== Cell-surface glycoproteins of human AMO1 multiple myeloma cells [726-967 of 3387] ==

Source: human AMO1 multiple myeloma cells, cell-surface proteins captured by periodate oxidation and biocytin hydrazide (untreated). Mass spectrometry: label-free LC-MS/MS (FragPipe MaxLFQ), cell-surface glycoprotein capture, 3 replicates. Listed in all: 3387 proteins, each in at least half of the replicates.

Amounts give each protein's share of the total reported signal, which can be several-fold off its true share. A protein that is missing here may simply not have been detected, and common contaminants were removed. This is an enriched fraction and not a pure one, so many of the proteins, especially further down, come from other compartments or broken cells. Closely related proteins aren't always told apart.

symbol	protein name	abundance (ppm)	found in
HDHD5	Haloacid dehalogenase-like hydrolase domain-containing 5	240	3/3
BAX	Apoptosis regulator BAX	240	3/3
MZB1	Marginal zone B- and B1-cell-specific protein	240	3/3
ARL1	ADP-ribosylation factor-like protein 1	240	3/3
NDUFA12	NADH dehydrogenase [ubiquinone] 1 alpha subcomplex subunit 12	240	3/3
LGMN	Legumain	240	3/3
SLC35B2	Adenosine 3'-phospho 5'-phosphosulfate transporter 1	240	3/3
FASN	Fatty acid synthase	240	3/3
PRDX6	Peroxiredoxin-6	240	3/3
BZW2	eIF5-mimic protein 1	240	3/3
HNRNPL	Heterogeneous nuclear ribonucleoprotein L	240	3/3
HNRNPA3	Heterogeneous nuclear ribonucleoprotein A3	240	3/3
TNPO1	Transportin-1	240	3/3
APMAP	Adipocyte plasma membrane-associated protein	240	3/3
DDX17	Probable ATP-dependent RNA helicase DDX17	240	3/3
USP7	Ubiquitin carboxyl-terminal hydrolase 7	240	3/3
VAPA	Vesicle-associated membrane protein-associated protein A	240	3/3
PSMD2	26S proteasome non-ATPase regulatory subunit 2	240	3/3
SKIC3	Superkiller complex protein 3	240	3/3
SLC25A10	Mitochondrial dicarboxylate carrier	240	3/3
LCLAT1	Lysocardiolipin acyltransferase 1	240	3/3
SCAMP1	Secretory carrier-associated membrane protein 1	240	3/3
ACSF3	Malonate--CoA ligase ACSF3, mitochondrial	240	3/3
ATP7A	Copper-transporting ATPase 1	240	3/3
CAD	Multifunctional protein CAD	240	3/3
MRPS27	Small ribosomal subunit protein mS27	240	3/3
ALDH18A1	Delta-1-pyrroline-5-carboxylate synthase	240	3/3
RRP12	RRP12-like protein	240	3/3
MCM4	DNA replication licensing factor MCM4	240	3/3
MBOAT7	Membrane-bound acylglycerophosphatidylinositol O-acyltransferase MBOAT7	240	3/3
ALG9	Alpha-1,2-mannosyltransferase ALG9	240	3/3
HSD17B10	3-hydroxyacyl-CoA dehydrogenase type-2	240	3/3
EXOSC10	Exosome complex component 10	240	3/3
MPDU1	Mannose-P-dolichol utilization defect 1 protein	240	3/3
SAR1A	Small COPII coat GTPase SAR1A	230	3/3
MRPS22	Small ribosomal subunit protein mS22	230	3/3
ECPAS	Proteasome adapter and scaffold protein ECM29	230	3/3
REPIN1	DNA-binding protein REPIN1	230	3/3
APEX1	DNA repair nuclease/redox regulator APEX1	230	3/3
MAP2K2	Dual specificity mitogen-activated protein kinase kinase 2	230	3/3
CBX3	Chromobox protein homolog 3	230	3/3
RFT1	Man(5)GlcNAc(2)-PP-dolichol translocation protein RFT1	230	3/3
PRPF40A	Pre-mRNA-processing factor 40 homolog A	230	3/3
TRMT10C	tRNA methyltransferase 10 homolog C	230	3/3
ACOT9	Acyl-coenzyme A thioesterase 9, mitochondrial	230	3/3
TNFRSF17	Tumor necrosis factor receptor superfamily member 17	230	3/3
EIF4A3	Eukaryotic initiation factor 4A-III	230	3/3
SLC25A20	Mitochondrial carnitine/acylcarnitine carrier protein	230	3/3
FKBP2	Peptidyl-prolyl cis-trans isomerase FKBP2	230	3/3
SUPT5H	Transcription elongation factor SPT5	230	3/3
TMEM165	Putative divalent cation/proton antiporter TMEM165	230	3/3
NUP107	Nuclear pore complex protein Nup107	230	3/3
IGF2BP3	Insulin-like growth factor 2 mRNA-binding protein 3	230	3/3
EMB	Embigin	230	3/3
DBT	Lipoamide acyltransferase component of branched-chain alpha-keto acid dehydrogenase complex, mitochondrial	230	3/3
PSMA5	Proteasome subunit alpha type-5	230	3/3
GARS1	Glycine--tRNA ligase	230	3/3
USP14	Ubiquitin carboxyl-terminal hydrolase 14	230	3/3
TBL2	Transducin beta-like protein 2	230	3/3
TAP1	Antigen peptide transporter 1	230	3/3
PRPF6	Pre-mRNA-processing factor 6	230	3/3
CCAR2	Cell cycle and apoptosis regulator protein 2	230	3/3
BDH1	D-beta-hydroxybutyrate dehydrogenase, mitochondrial	230	3/3
SLC7A11	Cystine/glutamate transporter	230	3/3
DSP	Desmoplakin	230	3/3
HUWE1	E3 ubiquitin-protein ligase HUWE1	230	3/3
PA2G4	Proliferation-associated protein 2G4	230	3/3
SEPTIN9	Septin-9	220	3/3
CNOT1	CCR4-NOT transcription complex subunit 1	220	3/3
STAT2	Signal transducer and activator of transcription 2	220	3/3
SND1	Staphylococcal nuclease domain-containing protein 1	220	3/3
UBLCP1	Ubiquitin-like domain-containing CTD phosphatase 1	220	3/3
PYCR1	Pyrroline-5-carboxylate reductase 1, mitochondrial	220	3/3
NME1	Nucleoside diphosphate kinase A	220	3/3
MGAT2	Alpha-1,6-mannosyl-glycoprotein 2-beta-N-acetylglucosaminyltransferase	220	3/3
NOLC1	Nucleolar and coiled-body phosphoprotein 1	220	3/3
CPT1A	Carnitine O-palmitoyltransferase 1, liver isoform	220	3/3
STIM1	Stromal interaction molecule 1	220	3/3
SLC25A22	Mitochondrial glutamate carrier 1	220	3/3
KDELR1	ER lumen protein-retaining receptor 1	220	3/3
UFM1	Ubiquitin-fold modifier 1	220	3/3
ATP11C	Phospholipid-transporting ATPase IG	220	3/3
HS2ST1	Heparan sulfate 2-O-sulfotransferase 1	220	3/3
SART3	Spliceosome associated factor 3, U4/U6 recycling protein	220	3/3
PDS5A	Sister chromatid cohesion protein PDS5 homolog A	220	3/3
NDUFB8	NADH dehydrogenase [ubiquinone] 1 beta subcomplex subunit 8, mitochondrial	220	3/3
PDK1	[Pyruvate dehydrogenase (acetyl-transferring)] kinase isozyme 1, mitochondrial	220	3/3
LCP1	Plastin-2	220	3/3
ESYT2	Extended synaptotagmin-2	220	3/3
RAE1	mRNA export factor RAE1	220	3/3
EEF1D	Elongation factor 1-delta	220	3/3
CTSC	Dipeptidyl peptidase 1	220	3/3
DDX52	Probable ATP-dependent RNA helicase DDX52	220	3/3
TEX10	Testis-expressed protein 10	220	3/3
USP39	Ubiquitin carboxyl-terminal hydrolase 39	220	3/3
ZNF622	Cytoplasmic 60S subunit biogenesis factor ZNF622	220	3/3
HEATR1	HEAT repeat-containing protein 1	220	3/3
SAMHD1	Deoxynucleoside triphosphate triphosphohydrolase SAMHD1	220	3/3
SDF2L1	Stromal cell-derived factor 2-like protein 1	220	3/3
EXOC4	Exocyst complex component 4	220	3/3
CD82	CD82 antigen	220	3/3
SUMF2	Inactive C-alpha-formylglycine-generating enzyme 2	220	3/3
SPNS1	Protein spinster homolog 1	220	3/3
SMC2	Structural maintenance of chromosomes protein 2	220	3/3
MCM5	DNA replication licensing factor MCM5	210	3/3
PSMD6	26S proteasome non-ATPase regulatory subunit 6	210	3/3
ITGA3	Integrin alpha-3	210	3/3
TMX1	Thioredoxin-related transmembrane protein 1	210	3/3
LUC7L3	Luc7-like protein 3	210	3/3
GTF3C1	General transcription factor 3C polypeptide 1	210	3/3
AP3B1	AP-3 complex subunit beta-1	210	3/3
PSME4	Proteasome activator complex subunit 4	210	2/3
GALNT2	Polypeptide N-acetylgalactosaminyltransferase 2	210	3/3
CHTOP	Chromatin target of PRMT1 protein	210	3/3
LDLR	Low-density lipoprotein receptor	210	3/3
PDCD6	Programmed cell death protein 6	210	3/3
SRRM1	Serine/arginine repetitive matrix protein 1	210	3/3
SF3A3	Splicing factor 3A subunit 3	210	3/3
CEBPZ	CCAAT/enhancer-binding protein zeta	210	3/3
ABCF2	ATP-binding cassette sub-family F member 2	210	3/3
ITPR2	Inositol 1,4,5-trisphosphate-gated calcium channel ITPR2	210	3/3
SSRP1	FACT complex subunit SSRP1	210	3/3
OXCT1	Succinyl-CoA:3-ketoacid coenzyme A transferase 1, mitochondrial	210	3/3
SMARCA4	SWI/SNF-related matrix-associated actin-dependent regulator of chromatin subfamily A member 4	210	3/3
ACLY	ATP-citrate synthase	210	3/3
MTHFD2	Bifunctional methylenetetrahydrofolate dehydrogenase/cyclohydrolase, mitochondrial	210	3/3
AHSA1	Activator of 90 kDa heat shock protein ATPase homolog 1	210	3/3
RAD21	Double-strand-break repair protein rad21 homolog	210	3/3
DDX24	ATP-dependent RNA helicase DDX24	210	3/3
PGRMC1	Membrane-associated progesterone receptor component 1	210	3/3
THRAP3	Thyroid hormone receptor-associated protein 3	210	3/3
SLC16A3	Monocarboxylate transporter 4	210	3/3
SLIRP	SRA stem-loop-interacting RNA-binding protein, mitochondrial	210	3/3
ATP13A1	Endoplasmic reticulum transmembrane helix translocase	210	3/3
MTDH	Protein LYRIC	210	3/3
CXADR	Coxsackievirus and adenovirus receptor	210	3/3
ITPA	Inosine triphosphate pyrophosphatase	210	3/3
GOLM1	Golgi membrane protein 1	210	3/3
S100A4	Protein S100-A4	210	3/3
MYO1D	Unconventional myosin-Id	210	3/3
CRACR2A	EF-hand calcium-binding domain-containing protein 4B	210	2/3
PLPP1	Phospholipid phosphatase 1	210	3/3
MKI67	Proliferation marker protein Ki-67	210	3/3
IPO7	Importin-7	210	3/3
NDUFS2	NADH dehydrogenase [ubiquinone] iron-sulfur protein 2, mitochondrial	210	3/3
ATL3	Atlastin-3	210	3/3
SMARCC2	SWI/SNF complex subunit SMARCC2	210	3/3
AP3D1	AP-3 complex subunit delta-1	210	3/3
LMNB1	Lamin-B1	210	3/3
RHOA	Transforming protein RhoA	210	3/3
IGF1R	Insulin-like growth factor 1 receptor	210	3/3
COPB2	Coatomer subunit beta'	210	3/3
PGAM5	Serine/threonine-protein phosphatase PGAM5, mitochondrial	210	3/3
SLC4A2	Anion exchange protein 2	210	3/3
ENPP4	Bis(5'-adenosyl)-triphosphatase ENPP4	210	3/3
SAMD9	Sterile alpha motif domain-containing protein 9	210	3/3
TPM3	Tropomyosin alpha-3 chain	210	3/3
NDUFB3	NADH dehydrogenase [ubiquinone] 1 beta subcomplex subunit 3	200	3/3
CNOT3	CCR4-NOT transcription complex subunit 3	200	3/3
TRIM25	E3 ubiquitin/ISG15 ligase TRIM25	200	3/3
FLII	Protein flightless-1 homolog	200	3/3
USP34	Ubiquitin carboxyl-terminal hydrolase 34	200	3/3
NOC2L	Nucleolar complex protein 2 homolog	200	3/3
DIMT1	Dimethyladenosine transferase	200	3/3
ATP6V0A1	V-type proton ATPase 116 kDa subunit a 1	200	3/3
DCAF1	DDB1- and CUL4-associated factor 1	200	3/3
XRN2	5'-3' exoribonuclease 2	200	3/3
KPNA6	Importin subunit alpha-7	200	3/3
AHCY	Adenosylhomocysteinase	200	3/3
TMEM63A	Mechanosensitive cation channel TMEM63A	200	3/3
RPSA	Small ribosomal subunit protein uS2	200	3/3
SMARCA2	SWI/SNF-related matrix-associated actin-dependent regulator of chromatin subfamily A member 2	200	3/3
PPM1L	Protein phosphatase 1L	200	3/3
AIMP1	Aminoacyl tRNA synthase complex-interacting multifunctional protein 1	200	3/3
GDI2	Rab GDP dissociation inhibitor beta	200	3/3
MAP4	Microtubule-associated protein 4	200	3/3
MRPL10	Large ribosomal subunit protein uL10m	200	3/3
SLC7A6	Y+L amino acid transporter 2	200	3/3
LAIR1	Leukocyte-associated immunoglobulin-like receptor 1	200	3/3
HNRNPDL	Heterogeneous nuclear ribonucleoprotein D-like	200	3/3
EIF4G1	Eukaryotic translation initiation factor 4 gamma 1	200	3/3
NHP2	H/ACA ribonucleoprotein complex subunit 2	200	3/3
HDGF	Hepatoma-derived growth factor	200	3/3
FUS	RNA-binding protein FUS	200	3/3
MSH6	DNA mismatch repair protein Msh6	200	3/3
IPO4	Importin-4	200	3/3
RUVBL2	RuvB-like 2	200	3/3
SRSF7	Serine/arginine-rich splicing factor 7	200	3/3
ARHGAP45	Rho GTPase-activating protein 45	200	3/3
ERP44	Endoplasmic reticulum resident protein 44	200	3/3
ADAM17	Disintegrin and metalloproteinase domain-containing protein 17	200	3/3
RAB5C	Ras-related protein Rab-5C	200	3/3
VAV1	Proto-oncogene vav	200	3/3
BPNT2	Golgi-resident adenosine 3',5'-bisphosphate 3'-phosphatase	200	3/3
TM9SF4	Transmembrane 9 superfamily member 4	200	3/3
GALK1	Galactokinase	200	3/3
PSMA4	Proteasome subunit alpha type-4	200	3/3
RANBP2	E3 SUMO-protein ligase RanBP2	190	3/3
OGDH	2-oxoglutarate dehydrogenase complex component E1	190	3/3
ASS1	Argininosuccinate synthase	190	3/3
XPO5	Exportin-5	190	3/3
EIF3I	Eukaryotic translation initiation factor 3 subunit I	190	3/3
CHAMP1	Chromosome alignment-maintaining phosphoprotein 1	190	3/3
CLYBL	Citramalyl-CoA lyase, mitochondrial	190	3/3
GNAI3	Guanine nucleotide-binding protein G(i) subunit alpha-3	190	3/3
PPA2	Inorganic pyrophosphatase 2, mitochondrial	190	3/3
ERLEC1	Endoplasmic reticulum lectin 1	190	3/3
PSMD13	26S proteasome non-ATPase regulatory subunit 13	190	3/3
YIPF5	Protein YIPF5	190	3/3
OAT	Ornithine aminotransferase, mitochondrial	190	3/3
ME2	NAD-dependent malic enzyme, mitochondrial	190	3/3
FLOT2	Flotillin-2	190	3/3
DHX37	Probable ATP-dependent RNA helicase DHX37	190	3/3
IL2RG	Cytokine receptor common subunit gamma	190	3/3
TNPO3	Transportin-3	190	3/3
PTPMT1	Phosphatidylglycerophosphatase and protein-tyrosine phosphatase 1	190	3/3
NDUFA4	Cytochrome c oxidase subunit NDUFA4	190	3/3
MAP2K1	Dual specificity mitogen-activated protein kinase kinase 1	190	3/3
IL17RA	Interleukin-17 receptor A	190	3/3
IPO9	Importin-9	190	3/3
SQOR	Sulfide:quinone oxidoreductase, mitochondrial	190	3/3
EEF1E1	Eukaryotic translation elongation factor 1 epsilon-1	190	3/3
RBM14	RNA-binding protein 14	190	3/3
RAB37	Ras-related protein Rab-37	190	3/3
KHSRP	Far upstream element-binding protein 2	190	3/3
SLC29A2	Equilibrative nucleoside transporter 2	190	3/3
LIG3	DNA ligase 3	190	3/3
KARS1	Lysine--tRNA ligase	190	3/3
NELFB	Negative elongation factor B	190	3/3
PNO1	RNA-binding protein PNO1	190	3/3
RPS19	Small ribosomal subunit protein eS19	190	3/3
ERAP2	Endoplasmic reticulum aminopeptidase 2	190	3/3
ITGA6	Integrin alpha-6	190	3/3
PSMA2	Proteasome subunit alpha type-2	190	3/3
CSNK2A1	Casein kinase II subunit alpha	190	3/3
PES1	Pescadillo homolog	190	3/3
EIF4G2	Eukaryotic translation initiation factor 4 gamma 2	190	3/3
EIF3D	Eukaryotic translation initiation factor 3 subunit D	190	3/3
NOM1	Nucleolar MIF4G domain-containing protein 1	190	3/3
RAB7A	Ras-related protein Rab-7a	190	3/3
MTX1	Metaxin-1	190	3/3
SLC35F2	Solute carrier family 35 member F2	190	3/3